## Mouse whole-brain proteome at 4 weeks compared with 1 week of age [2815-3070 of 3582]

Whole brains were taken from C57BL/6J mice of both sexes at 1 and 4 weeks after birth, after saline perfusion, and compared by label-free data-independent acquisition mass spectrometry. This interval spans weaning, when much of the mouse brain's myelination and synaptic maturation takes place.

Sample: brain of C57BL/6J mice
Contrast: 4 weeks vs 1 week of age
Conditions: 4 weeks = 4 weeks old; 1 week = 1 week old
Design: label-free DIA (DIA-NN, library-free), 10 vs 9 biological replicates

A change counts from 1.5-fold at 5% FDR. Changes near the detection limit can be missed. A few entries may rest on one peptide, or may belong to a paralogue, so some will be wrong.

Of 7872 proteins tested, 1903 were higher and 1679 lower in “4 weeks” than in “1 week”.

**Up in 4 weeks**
Stk32c Serine/threonine-protein kinase 32C [Q8QZV4] | 1.8-fold, q=1e-06
Add1 Alpha-adducin [Q9QYC0] | 1.8-fold, q=3e-13
Flywch1 FLYWCH-type zinc finger-containing protein 1 [Q8CI03] | 1.8-fold, q=0.0003
Ap2a2 AP-2 complex subunit alpha-2 [P17427] | 1.8-fold, q=5e-12
Enpp5 Ectonucleotide pyrophosphatase/phosphodiesterase family member 5 [Q9EQG7] | 1.8-fold, q=2e-05
Rnf141 RING finger protein 141 [Q99MB7] | 1.8-fold, q=7e-06
Tmem47 Transmembrane protein 47 [Q9JJG6] | 1.8-fold, q=3e-05
Pgm1 Phosphoglucomutase-1 [Q9D0F9] | 1.8-fold, q=2e-09
Lyrm7 Complex III assembly factor LYRM7 [Q9DA03] | 1.8-fold, q=1e-05
Htra2 Serine protease HTRA2, mitochondrial [Q9JIY5] | 1.8-fold, q=1e-13
Tstd3 Thiosulfate sulfurtransferase/rhodanese-like domain-containing protein 3 [Q9D0B5] | 1.8-fold, q=9e-05
Atp2a2 Sarcoplasmic/endoplasmic reticulum calcium ATPase 2 [O55143] | 1.8-fold, q=2e-11
Slc25a29 Mitochondrial basic amino acids transporter [Q8BL03] | 1.8-fold, q=2e-07
Slc14a2 Urea transporter 2 [Q8R4T9] | 1.8-fold, q=0.0005
Lrrtm1 Leucine-rich repeat transmembrane neuronal protein 1 [Q8K377] | 1.8-fold, q=4e-06
Bag3 BAG family molecular chaperone regulator 3 [Q9JLV1] | 1.8-fold, q=6e-05
Rps6ka1 Ribosomal protein S6 kinase alpha-1 [P18653] | 1.8-fold, q=0.003
Gmpr GMP reductase 1 [Q9DCZ1] | 1.8-fold, q=9e-11
Ggct Gamma-glutamylcyclotransferase [Q9D7X8] | 1.8-fold, q=1e-13
Nubpl Iron-sulfur cluster transfer protein NUBPL [Q9CWD8] | 1.8-fold, q=1e-06
Gna13 Guanine nucleotide-binding protein subunit alpha-13 [P27601] | 1.8-fold, q=3e-14
Chchd7 Coiled-coil-helix-coiled-coil-helix domain-containing protein 7 [Q8K2Q5] | 1.8-fold, q=5e-07
Lingo3 Leucine-rich repeat and immunoglobulin-like domain-containing nogo receptor-interacting protein 3 [Q6GQU6] | 1.8-fold, q=6e-05
Timm44 Mitochondrial import inner membrane translocase subunit TIM44 [O35857] | 1.8-fold, q=4e-15
Cyp2j6 Cytochrome P450 2J6 [O54750] | 1.8-fold, q=1e-05
Nudt7 Peroxisomal coenzyme A diphosphatase NUDT7 [Q99P30] | 1.8-fold, q=5e-06
Cds2 Phosphatidate cytidylyltransferase 2 [Q99L43] | 1.8-fold, q=1e-09
Usp2 Ubiquitin carboxyl-terminal hydrolase 2 [O88623] | 1.8-fold, q=0.001
Dnajc11 DnaJ homolog subfamily C member 11 [Q5U458] | 1.8-fold, q=9e-14
Ppp1r9a Protein phosphatase 1, regulatory subunit 9A [H3BJD6] | 1.8-fold, q=6e-09
Ppp1r12c Protein phosphatase 1 regulatory subunit 12C [Q3UMT1] | 1.8-fold, q=1e-12
Coro6 Coronin-6 [Q920M5] | 1.8-fold, q=0.005
Ntng2 Netrin-G2 [Q8R4F1] | 1.8-fold, q=2e-05
Plin3 Perilipin-3 [Q9DBG5] | 1.8-fold, q=6e-07
Timm10b Mitochondrial import inner membrane translocase subunit Tim10 B [Q9WV96] | 1.8-fold, q=1e-13
Grin1 Glutamate receptor ionotropic, NMDA 1 [P35438] | 1.8-fold, q=4e-07
Ankrd34b Ankyrin repeat domain-containing protein 34B [Q3UUF8] | 1.8-fold, q=1e-07
Cartpt Cocaine- and amphetamine-regulated transcript protein [P56388] | 1.8-fold, q=7e-05
Ubxn6 UBX domain-containing protein 6 [Q99PL6] | 1.8-fold, q=3e-12
Stxbp5 Syntaxin-binding protein 5 [Q8K400] | 1.8-fold, q=1e-11
Acsl1 Long-chain-fatty-acid--CoA ligase 1 [P41216] | 1.8-fold, q=5e-13
Mapk8ip2 C-Jun-amino-terminal kinase-interacting protein 2 [Q9ERE9] | 1.8-fold, q=2e-08
Fmn2 Formin-2 [Q9JL04] | 1.8-fold, q=2e-09
Pcdhb14 Protocadherin beta-14 [Q6PB90] | 1.8-fold, q=0.001
S100a13 Protein S100-A13 [P97352] | 1.8-fold, q=9e-06
Ankrd34a Ankyrin repeat domain 34A [B2RW11] | 1.8-fold, q=4e-09
Numb Protein numb homolog [Q9QZS3] | 1.8-fold, q=3e-06
Mtnd1 NADH-ubiquinone oxidoreductase chain 1 [P03888] | 1.8-fold, q=0.0007
Hspd1 60 kDa heat shock protein, mitochondrial [P63038] | 1.8-fold, q=8e-16
Mylk Myosin light chain kinase, smooth muscle [Q6PDN3] | 1.8-fold, q=0.01
Gstm5 Glutathione S-transferase Mu 5 [P48774] | 1.8-fold, q=3e-08
Adcy6 Adenylate cyclase type 6 [Q01341] | 1.8-fold, q=0.0006
Mcm2 DNA replication licensing factor MCM2 [P97310] | 1.8-fold, q=6e-05
Dennd4a DENN/MADD domain-containing 4A [E9Q8V6] | 1.8-fold, q=0.001
Brsk2 Serine/threonine-protein kinase BRSK2 [Q69Z98] | 1.8-fold, q=6e-14
Xkr5 XK-related protein 5 [Q5GH66] | 1.8-fold, q=3e-07
Sdhd Succinate dehydrogenase [ubiquinone] cytochrome b small subunit, mitochondrial [Q9CXV1] | 1.8-fold, q=1e-06
Nhsl2 NHS-like protein 2 [B1AXH1] | 1.8-fold, q=1e-06
Bin2 Bridging integrator 2 [D3Z6Q9] | 1.8-fold, q=2e-06
Mindy1 Ubiquitin carboxyl-terminal hydrolase MINDY-1 [Q76LS9] | 1.8-fold, q=2e-06
Map3k5 Mitogen-activated protein kinase kinase kinase 5 [O35099] | 1.8-fold, q=4e-05
Tph2 Tryptophan 5-hydroxylase 2 [Q8CGV2] | 1.8-fold, q=0.005
Tmem222 Transmembrane protein 222 [Q8BVA2] | 1.8-fold, q=0.0002
Cavin2 Caveolae-associated protein 2 [Q63918] | 1.8-fold, q=0.04
Abhd14b Putative protein-lysine deacylase ABHD14B [Q8VCR7] | 1.8-fold, q=1e-07
Isca2 Iron-sulfur cluster assembly 2 homolog, mitochondrial [Q9DCB8] | 1.8-fold, q=5e-11
Atp5if1 ATPase inhibitor, mitochondrial [O35143] | 1.7-fold, q=5e-12
Adcy8 Adenylate cyclase type 8 [P97490] | 1.7-fold, q=2e-08
Dbh Dopamine beta-hydroxylase [Q64237] | 1.7-fold, q=0.03
Btbd8 BTB/POZ domain-containing protein 8 [D3YUB6] | 1.7-fold, q=1e-07
Gnaz Guanine nucleotide-binding protein G(z) subunit alpha [O70443] | 1.7-fold, q=3e-09
Cpne1 Copine-1 [Q8C166] | 1.7-fold, q=2e-12
Tha1 L-threonine aldolase [Q6XPS7] | 1.7-fold, q=0.006
Opcml Opioid-binding protein/cell adhesion molecule-like [G5E8G3] | 1.7-fold, q=2e-06
Wdr54 WD repeat-containing protein 54 [Q9R0D8] | 1.7-fold, q=3e-09
Hpcal1 Hippocalcin-like protein 1 [P62748] | 1.7-fold, q=2e-07
Snap91 Clathrin coat assembly protein AP180 [Q61548] | 1.7-fold, q=1e-09
Pdxp Chronophin [P60487] | 1.7-fold, q=2e-12
Rap1gds1 Rap1 GTPase-GDP dissociation stimulator 1 [E9Q912] | 1.7-fold, q=1e-12
Dnajb2 DnaJ homolog subfamily B member 2 [Q9QYI5] | 1.7-fold, q=5e-09
Abcc8 ATP-binding cassette, sub-family C (CFTR/MRP), member 8 [B2RUS7] | 1.7-fold, q=0.0003
Slc4a3 Anion exchange protein 3 [P16283] | 1.7-fold, q=1e-08
Sbf1 Myotubularin-related protein 5 [Q6ZPE2] | 1.7-fold, q=5e-14
Crlf3 Cytokine receptor-like factor 3 [Q9Z2L7] | 1.7-fold, q=8e-05
Lrrtm2 Leucine-rich repeat transmembrane neuronal protein 2 [Q8BGA3] | 1.7-fold, q=2e-06
Gcdh Glutaryl-CoA dehydrogenase, mitochondrial [Q60759] | 1.7-fold, q=1e-11
Rps27l Small ribosomal subunit protein eS27-like [Q6ZWY3] | 1.7-fold, q=0.05
Sephs2 Selenide, water dikinase 2 [P97364] | 1.7-fold, q=0.0006
Rpia Ribose-5-phosphate isomerase [P47968] | 1.7-fold, q=0.05
Abcc4 ATP-binding cassette sub-family C member 4 [E9Q236] | 1.7-fold, q=5e-05
Cacnb2 Voltage-dependent L-type calcium channel subunit beta-2 [Q8CC27] | 1.7-fold, q=0.0006
Crbn Protein cereblon [Q8C7D2] | 1.7-fold, q=5e-05
Abhd11 sn-1-specific diacylglycerol lipase ABHD11 [Q8K4F5] | 1.7-fold, q=8e-08
Syndig1 Synapse differentiation-inducing gene protein 1 [A2ANU3] | 1.7-fold, q=2e-05
Zfy2 Zinc finger Y-chromosomal protein 2 [P20662] | 1.7-fold, q=0.03
Vdac3 Non-selective voltage-gated ion channel VDAC3 [Q60931] | 1.7-fold, q=9e-13
Cdc42ep4 Cdc42 effector protein 4 [Q9JM96] | 1.7-fold, q=2e-06
Mcu Calcium uniporter protein, mitochondrial [Q3UMR5] | 1.7-fold, q=2e-09
Sptbn1 Spectrin beta chain, non-erythrocytic 1 [Q62261] | 1.7-fold, q=1e-13
Decr1 2,4-dienoyl-CoA reductase [(3E)-enoyl-CoA-producing], mitochondrial [Q9CQ62] | 1.7-fold, q=9e-11
Ptprn2 Receptor-type tyrosine-protein phosphatase N2 [P80560] | 1.7-fold, q=2e-08
Cldnd1 Claudin domain-containing protein 1 [Q9CQX5] | 1.7-fold, q=4e-05
Hspe1 10 kDa heat shock protein, mitochondrial [Q64433] | 1.7-fold, q=2e-15
Sdhc Succinate dehydrogenase cytochrome b560 subunit, mitochondrial [Q9CZB0] | 1.7-fold, q=1e-09
Ptprj Receptor-type tyrosine-protein phosphatase eta [Q64455] | 1.7-fold, q=6e-09
Dbndd1 Dysbindin domain-containing protein 1 [Q9CZ00] | 1.7-fold, q=3e-05
Ndufaf8 NADH dehydrogenase [ubiquinone] 1 alpha subcomplex assembly factor 8 [A2AMZ4] | 1.7-fold, q=0.003
Nipa1 Magnesium transporter NIPA1 [Q8BHK1] | 1.7-fold, q=7e-06
Rims3 Regulating synaptic membrane exocytosis protein 3 [Q80U57] | 1.7-fold, q=5e-08
Prmt8 Protein arginine N-methyltransferase 8 [Q6PAK3] | 1.7-fold, q=1e-09
Gpx4 Phospholipid hydroperoxide glutathione peroxidase GPX4 [O70325] | 1.7-fold, q=3e-10
Ehd4 EH domain-containing protein 4 [Q9EQP2] | 1.7-fold, q=2e-10
Qrsl1 Glutamyl-tRNA(Gln) amidotransferase subunit A, mitochondrial [Q9CZN8] | 1.7-fold, q=2e-06
mt-Co3 Cytochrome c oxidase subunit 3 [P00416] | 1.7-fold, q=0.0002
Dnajc5 DnaJ homolog subfamily C member 5 [P60904] | 1.7-fold, q=1e-07
Ppt1 Palmitoyl-protein thioesterase 1 [O88531] | 1.7-fold, q=5e-07
Kcna6 Potassium voltage-gated channel subfamily A member 6 [Q61923] | 1.7-fold, q=8e-10
Sacm1l Phosphatidylinositol-3-phosphatase SAC1 [Q9EP69] | 1.7-fold, q=9e-10
Asah1 Acid ceramidase [Q9WV54] | 1.7-fold, q=4e-11
Chd5 Chromodomain-helicase-DNA-binding protein 5 [A2A8L1] | 1.7-fold, q=0.0002
Baz2b Bromodomain adjacent to zinc finger domain protein 2B [A2AUY4] | 1.7-fold, q=0.0001
Gnpda2 Glucosamine-6-phosphate deaminase 2 [Q9CRC9] | 1.7-fold, q=4e-11
Lmbrd1 Lysosomal cobalamin transport escort protein LMBD1 [Q8K0B2] | 1.7-fold, q=0.002
Mccc2 Methylcrotonoyl-CoA carboxylase beta chain, mitochondrial [Q3ULD5] | 1.7-fold, q=3e-11
Gstm7 Glutathione S-transferase Mu 7 [Q80W21] | 1.7-fold, q=3e-08
Slc5a7 High affinity choline transporter 1 [Q8BGY9] | 1.7-fold, q=0.003
Mpc2 Mitochondrial pyruvate carrier 2 [Q9D023] | 1.7-fold, q=0.0002
Mtnd4 NADH-ubiquinone oxidoreductase chain 4 [P03911] | 1.7-fold, q=0.0006

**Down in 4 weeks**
Sap130 Histone deacetylase complex subunit SAP130 [Q8BIH0] | 1.6-fold, q=0.007
Nap1l4 Nucleosome assembly protein 1-like 4 [Q78ZA7] | 1.6-fold, q=3e-11
Man1b1 Endoplasmic reticulum mannosyl-oligosaccharide 1,2-alpha-mannosidase [A2AJ15] | 1.6-fold, q=0.002
Eif3k Eukaryotic translation initiation factor 3 subunit K [Q9DBZ5] | 1.6-fold, q=8e-11
Cherp Calcium homeostasis endoplasmic reticulum protein [Q8CGZ0] | 1.6-fold, q=2e-10
Fip1l1 Pre-mRNA 3'-end-processing factor FIP1 [Q9D824] | 1.6-fold, q=5e-07
Ncbp2 Nuclear cap-binding protein subunit 2 [Q9CQ49] | 1.6-fold, q=7e-07
Wtap Pre-mRNA-splicing regulator WTAP [Q9ER69] | 1.6-fold, q=2e-05
Nsmaf Protein FAN [O35242] | 1.6-fold, q=0.004
Dhx9 ATP-dependent RNA helicase A [O70133] | 1.6-fold, q=3e-12
Rpl10 Large ribosomal subunit protein uL16 [Q6ZWV3] | 1.6-fold, q=2e-09
Ep400 E1A-binding protein p400 [Q8CHI8] | 1.6-fold, q=0.0003
Smarcc1 SWI/SNF complex subunit SMARCC1 [P97496] | 1.6-fold, q=0.0002
Epm2aip1 EPM2A-interacting protein 1 [Q8VEH5] | 1.6-fold, q=2e-13
Dnajc7 DnaJ homolog subfamily C member 7 [Q9QYI3] | 1.6-fold, q=1e-12
Smad1 Mothers against decapentaplegic homolog 1 [P70340] | 1.6-fold, q=0.009
Larp1 La-related protein 1 [Q6ZQ58] | 1.6-fold, q=8e-13
Jmjd6 Bifunctional arginine demethylase and lysyl-hydroxylase JMJD6 [Q9ERI5] | 1.6-fold, q=0.0005
Igsf1 Immunoglobulin superfamily member 1 [Q7TQA1] | 1.6-fold, q=0.02
Stt3a Dolichyl-diphosphooligosaccharide--protein glycosyltransferase subunit STT3A [P46978] | 1.6-fold, q=1e-10
Rpl17 Large ribosomal subunit protein uL22 [Q9CPR4] | 1.6-fold, q=3e-08
Pstpip1 Proline-serine-threonine phosphatase-interacting protein 1 [P97814] | 1.6-fold, q=0.0007
Csnk1e Casein kinase I isoform epsilon [Q9JMK2] | 1.6-fold, q=4e-09
Pin4 Peptidyl-prolyl cis-trans isomerase NIMA-interacting 4 [Q9CWW6] | 1.6-fold, q=0.0003
Luc7l3 Luc7-like protein 3 [Q5SUF2] | 1.6-fold, q=1e-07
Niban2 Protein Niban 2 [Q8R1F1] | 1.6-fold, q=1e-08
Ppil1 Peptidyl-prolyl cis-trans isomerase-like 1 [Q9D0W5] | 1.6-fold, q=7e-11
Hnrnpl Heterogeneous nuclear ribonucleoprotein L [Q8R081] | 1.6-fold, q=9e-11
Sgf29 SAGA-associated factor 29 [Q9DA08] | 1.6-fold, q=0.003
Galk1 Galactokinase [Q9R0N0] | 1.6-fold, q=2e-11
Sumo3 Small ubiquitin-related modifier 3 [Q9Z172] | 1.6-fold, q=0.0001
Smarca5 SWI/SNF-related matrix-associated actin-dependent regulator of chromatin subfamily A member 5 [Q91ZW3] | 1.6-fold, q=3e-09
Eif2s2 Eukaryotic translation initiation factor 2 subunit 2 [Q99L45] | 1.6-fold, q=9e-11
Wdr19 WD repeat-containing protein 19 [Q3UGF1] | 1.6-fold, q=0.003
Fer Tyrosine-protein kinase Fer [P70451] | 1.6-fold, q=0.001
Kidins220 Kinase D-interacting substrate 220 [E9Q9B7] | 1.6-fold, q=1e-08
Ddx20 Probable ATP-dependent RNA helicase DDX20 [Q9JJY4] | 1.6-fold, q=9e-06
Alyref THO complex subunit 4 [O08583] | 1.6-fold, q=2e-09
Map1lc3b Microtubule-associated protein 1 light chain 3 beta [Q9CQV6] | 1.6-fold, q=1e-09
Klf13 Krueppel-like factor 13 [Q9JJZ6] | 1.6-fold, q=0.004
Bub3 Mitotic checkpoint protein BUB3 [Q9WVA3] | 1.6-fold, q=8e-12
Tafa2 Chemokine-like protein TAFA-2 [Q7TPG7] | 1.6-fold, q=5e-05
Ppil2 RING-type E3 ubiquitin-protein ligase PPIL2 [Q9D787] | 1.6-fold, q=0.005
Man2a2 Alpha-mannosidase 2x [Q8BRK9] | 1.6-fold, q=0.006
Dhx36 ATP-dependent DNA/RNA helicase DHX36 [Q8VHK9] | 1.6-fold, q=6e-09
Znf652 Zinc finger protein 652 [Q5DU09] | 1.6-fold, q=0.03
Sf3b1 Splicing factor 3B subunit 1 [Q99NB9] | 1.6-fold, q=5e-12
Elavl4 ELAV-like protein 4 [Q61701] | 1.6-fold, q=2e-12
Zdbf2 DBF4-type zinc finger-containing protein 2 homolog [Q5SS00] | 1.6-fold, q=0.002
Optn Optineurin [Q8K3K8] | 1.6-fold, q=0.0004
Ehbp1l1 EH domain-binding protein 1-like protein 1 [Q99MS7] | 1.6-fold, q=0.008
Pum1 Pumilio homolog 1 [Q80U78] | 1.6-fold, q=6e-10
Snrnp40 U5 small nuclear ribonucleoprotein 40 kDa protein [Q6PE01] | 1.6-fold, q=6e-09
Polr2h DNA-directed RNA polymerases I, II, and III subunit RPABC3 [Q923G2] | 1.6-fold, q=8e-08
Cnpy4 Protein canopy homolog 4 [Q8BQ47] | 1.6-fold, q=8e-05
Ltb Lymphotoxin-beta [P41155] | 1.6-fold, q=0.0004
Wdr5 WD repeat-containing protein 5 [P61965] | 1.6-fold, q=1e-08
Ppp1r3d Protein phosphatase 1 regulatory subunit [A2AJW4] | 1.6-fold, q=9e-07
Pdia4 Protein disulfide-isomerase A4 [P08003] | 1.6-fold, q=2e-12
Pigs GPI-anchor transamidase component PIGS [Q6PD26] | 1.6-fold, q=1e-09
Tdp1 Tyrosyl-DNA phosphodiesterase 1 [Q8BJ37] | 1.6-fold, q=0.03
Prkag2 5'-AMP-activated protein kinase subunit gamma-2 [Q91WG5] | 1.6-fold, q=0.0003
Rbp1 Retinol-binding protein 1 [Q00915] | 1.6-fold, q=2e-05
Pfdn6 Prefoldin subunit 6 [Q03958] | 1.6-fold, q=2e-07
Gtf3c2 General transcription factor 3C polypeptide 2 [Q8BL74] | 1.6-fold, q=2e-05
Cdc5l Cell division cycle 5-like protein [Q6A068] | 1.6-fold, q=4e-09
Dhx35 RNA helicase [A2ACQ1] | 1.6-fold, q=0.006
Zkscan16 Zinc finger with KRAB and SCAN domains 16 [A2ALW2] | 1.6-fold, q=0.0005
Rpl36 Large ribosomal subunit protein eL36 [P47964] | 1.6-fold, q=5e-10
Nrp1 Neuropilin-1 [P97333] | 1.6-fold, q=0.0005
Smpd4 Sphingomyelin phosphodiesterase 4 [Q6ZPR5] | 1.6-fold, q=2e-07
Parg Poly(ADP-ribose) glycohydrolase [O88622] | 1.6-fold, q=8e-06
Siae Sialate O-acetylesterase [P70665] | 1.6-fold, q=0.0004
Sf3a1 Splicing factor 3A subunit 1 [Q8K4Z5] | 1.6-fold, q=1e-11
Tmem181a Transmembrane protein 181A [A0A338P7C9] | 1.6-fold, q=1e-05
Snrpd2 Small nuclear ribonucleoprotein Sm D2 [P62317] | 1.6-fold, q=3e-10
Baz1b Tyrosine-protein kinase BAZ1B [Q9Z277] | 1.6-fold, q=4e-06
Poldip3 Polymerase delta-interacting protein 3 [Q8BG81] | 1.6-fold, q=9e-07
Plpp7 Inactive phospholipid phosphatase 7 [Q91WB2] | 1.6-fold, q=0.002
Rps25 Small ribosomal subunit protein eS25 [P62852] | 1.6-fold, q=7e-09
Cers6 Ceramide synthase 6 [Q8C172] | 1.6-fold, q=0.01
Ttc27 Tetratricopeptide repeat protein 27 [Q8CD92] | 1.6-fold, q=4e-06
Rrp12 RRP12-like protein [Q6P5B0] | 1.6-fold, q=1e-07
Sms Spermine synthase [P97355] | 1.6-fold, q=1e-09
Tardbp TAR DNA-binding protein 43 [Q921F2] | 1.6-fold, q=4e-12
Cc2d1a Coiled-coil and C2 domain-containing protein 1A [Q8K1A6] | 1.6-fold, q=7e-10
Rpa3 Replication protein A 14 kDa subunit [Q9CQ71] | 1.6-fold, q=6e-06
Dner Delta and Notch-like epidermal growth factor-related receptor [Q8JZM4] | 1.6-fold, q=5e-05
Lrp1 Prolow-density lipoprotein receptor-related protein 1 [Q91ZX7] | 1.6-fold, q=2e-15
Phf2 Lysine-specific demethylase PHF2 [Q9WTU0] | 1.6-fold, q=0.002
Rps17 Small ribosomal subunit protein eS17 [P63276] | 1.6-fold, q=2e-06
Snrnp200 U5 small nuclear ribonucleoprotein 200 kDa helicase [Q6P4T2] | 1.6-fold, q=3e-12
Rsf1 Remodeling and spacing factor 1 [E9PWW9] | 1.6-fold, q=0.0006
Sts Steryl-sulfatase [P50427] | 1.6-fold, q=6e-05
Saysd1 SAYSvFN domain-containing protein 1 [Q8K190] | 1.6-fold, q=6e-05
Chmp1a Charged multivesicular body protein 1a [Q921W0] | 1.6-fold, q=2e-09
Cnot3 CCR4-NOT transcription complex subunit 3 [Q8K0V4] | 1.6-fold, q=7e-07
Rpl10a Large ribosomal subunit protein uL1 [P53026] | 1.6-fold, q=4e-13
Pja1 E3 ubiquitin-protein ligase Praja-1 [O55176] | 1.6-fold, q=5e-05
Sephs1 Selenide, water dikinase 1 [Q8BH69] | 1.6-fold, q=3e-08
Stt3b Dolichyl-diphosphooligosaccharide--protein glycosyltransferase subunit STT3B [Q3TDQ1] | 1.6-fold, q=2e-11
Nup50 Nuclear pore complex protein Nup50 [Q9JIH2] | 1.6-fold, q=0.0008
Snrpb Small nuclear ribonucleoprotein-associated protein B [P27048] | 1.6-fold, q=7e-09
Rbm39 RNA-binding protein 39 [Q8VH51] | 1.6-fold, q=3e-10
Sap30bp SAP30-binding protein [Q02614] | 1.6-fold, q=0.0008
Kifap3 Kinesin-associated protein 3 [P70188] | 1.6-fold, q=8e-12
Erc1 ELKS/Rab6-interacting/CAST family member 1 [Q99MI1] | 1.6-fold, q=3e-10
Son Protein SON [Q9QX47] | 1.6-fold, q=3e-08
Lhpp Phospholysine phosphohistidine inorganic pyrophosphate phosphatase [Q9D7I5] | 1.6-fold, q=6e-08
Psmd6 26S proteasome non-ATPase regulatory subunit 6 [Q99JI4] | 1.6-fold, q=2e-10
Vma12 Vacuolar ATPase assembly protein VMA12 [Q5SYH2] | 1.6-fold, q=0.009
Rpn1 Dolichyl-diphosphooligosaccharide--protein glycosyltransferase subunit 1 [Q91YQ5] | 1.6-fold, q=2e-14
Chd2 Chromodomain-helicase-DNA-binding protein 2 [E9PZM4] | 1.6-fold, q=8e-05
Rai1 Retinoic acid-induced protein 1 [Q61818] | 1.6-fold, q=0.0005
Srsf11 Serine and arginine-rich-splicing factor 11 [E9Q6E5] | 1.6-fold, q=1e-06
Itpr2 Inositol 1,4,5-trisphosphate-gated calcium channel ITPR2 [Q9Z329] | 1.6-fold, q=0.01
Alpl Alkaline phosphatase, tissue-nonspecific isozyme [P09242] | 1.6-fold, q=4e-05
Mocs2 Molybdopterin synthase catalytic subunit [Q9Z223] | 1.6-fold, q=0.001
Tcf12 Transcription factor 12 [Q61286] | 1.6-fold, q=0.0007
Trmt1 tRNA (guanine(26)-N(2))-dimethyltransferase [Q3TX08] | 1.6-fold, q=4e-05
Puf60 Poly(U)-binding-splicing factor PUF60 [Q3UEB3] | 1.6-fold, q=2e-11
Psd2 PH and SEC7 domain-containing protein 2 [Q6P1I6] | 1.6-fold, q=9e-06
Lamtor4 Ragulator complex protein LAMTOR4 [Q8CF66] | 1.6-fold, q=0.002
Nop56 Nucleolar protein 56 [Q9D6Z1] | 1.6-fold, q=3e-11
Nucb1 Nucleobindin-1 [Q02819] | 1.6-fold, q=4e-09
Bid BH3-interacting domain death agonist [P70444] | 1.5-fold, q=0.0002
Chka Choline kinase alpha [O54804] | 1.5-fold, q=0.03
Hnrnpk Heterogeneous nuclear ribonucleoprotein K [P61979] | 1.5-fold, q=1e-11